**Sec23b, Protein transport protein SEC23, Rattus norvegicus [D3ZCT7]**

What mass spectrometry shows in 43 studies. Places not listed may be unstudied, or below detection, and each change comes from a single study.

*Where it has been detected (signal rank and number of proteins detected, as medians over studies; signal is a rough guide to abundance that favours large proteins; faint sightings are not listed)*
- prostate | rank 220 of 3900 (1 study)
- submandibular gland | rank 330 of 4700 (1 study)
- INS-1E cells | rank 460 of 6300 (2 studies, 390 to 520)
- INS-1 cells | rank 420 of 5000 (1 study)
- neurointermediate lobe of pituitary | rank 850 of 7400 (2 studies, 710 to 1000)
- thymus | rank 630 of 3800 (1 study)
- RCS cells | rank 710 of 3400 (1 study)
- heart primordium | rank 1100 of 7200 (1 study)
- NR8383 cells | rank 1000 of 6000 (1 study)
- cardiac fibroblasts | rank 710 of 2800 (1 study)
- lung | rank 1400 of 7600 (2 studies, 1300 to 1500)
- primitive heart tube | rank 1400 of 7100 (1 study)
- ovary | rank 840 of 2400 (1 study)
- astrocytes | rank 1100 of 3700 (1 study)
- kidney | rank 1600 of 7300 (3 studies, 1400 to 1900)
- PC12 cells | rank 1300 of 3700 (2 studies, 1100 to 1400)
- colon | rank 900 of 1800 (1 study)
- cultured neuronal cells | rank 1800 of 6300 (1 study)
- liver | rank 1500 of 3900 (6 studies, 880 to 2200)
- cardiomyocytes | rank 1700 of 4200 (2 studies, 930 to 2500)
- biotube graft | rank 1100 of 1600 (1 study)
- kidney tubules | rank 2100 of 5900 (1 study)
- oligodendrocyte precursor cells | rank 1700 of 3400 (1 study)
- glomerulus | rank 2400 of 6200 (1 study)
- testis | rank 2500 of 5600 (1 study)
- bone marrow mesenchymal stromal cells | rank 3000 of 7300 (1 study)
- R28 cells | rank 2300 of 4200 (1 study)
- spinal cord | rank 3000 of 6900 (2 studies, 2100 to 3900)
- skeletal muscle | rank 2300 of 3400 (1 study)
- cortical neurons | rank 2800 of 4700 (1 study)
- cerebral cortex | rank 2700 of 3900 (1 study)
- Sertoli cells | rank 2900 of 4400 (1 study)
- heart | rank 3900 of 6400 (3 studies, 1500 to 4300)

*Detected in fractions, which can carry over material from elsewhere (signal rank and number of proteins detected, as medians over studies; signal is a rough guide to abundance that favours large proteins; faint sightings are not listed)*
- INS-1E cells, cytoplasm | rank 210 of 6800 (1 study)
- INS-1E cells, nucleus | rank 770 of 9300 (1 study)
- INS-1E cells, membranes | rank 1200 of 9300 (1 study)
- liver, microsomes | rank 1000 of 5400 (1 study)

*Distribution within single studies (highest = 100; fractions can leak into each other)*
- fractions of INS-1E cells: cytoplasm 100, whole 41, nucleus 30, membranes 12

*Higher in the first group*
- hippocampus of 8.5-month-old male rats | NHE6 knockout vs wild type | 1.3-fold (n=7)
- liver of adult female Wistar rats | pregnancy (day 18 of gestation) vs non-pregnant | 2-fold (n=7)

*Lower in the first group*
- membrane-enriched fraction of rat L6 myoblast cell line differentiated into myotubes | 7-day myotubes vs undifferentiated myoblasts | 1.6-fold (n=3)

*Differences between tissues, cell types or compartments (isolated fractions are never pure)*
- Rattus norvegicus INS-1E cells | cytoplasm vs total lysate | 1.7-fold higher (n=3)
- Rattus norvegicus INS-1E cells | membrane fraction vs total lysate | 4.3-fold lower (n=3)
- Rattus norvegicus | testis vs kidney | 1.9-fold lower (n=4)